Mus musculus Rtl5 (Retrotransposon Gag-like protein 5)

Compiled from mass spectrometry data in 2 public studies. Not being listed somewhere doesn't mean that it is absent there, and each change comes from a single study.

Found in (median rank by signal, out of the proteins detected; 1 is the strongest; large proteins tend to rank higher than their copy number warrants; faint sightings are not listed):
pelvis — rank 2500 of 6100 (1 study)
forearm bone — rank 2900 of 6400 (1 study)
femur — rank 2900 of 6200 (1 study)
calvaria — rank 2900 of 4600 (1 study)

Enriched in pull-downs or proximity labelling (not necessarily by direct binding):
Homer1 intrabody-TurboID vs control TurboID [biotinylated proteins captured from hippocampal CA1 pyramidal neurons of mice]: quantified only in Homer1-TurboID (n=4)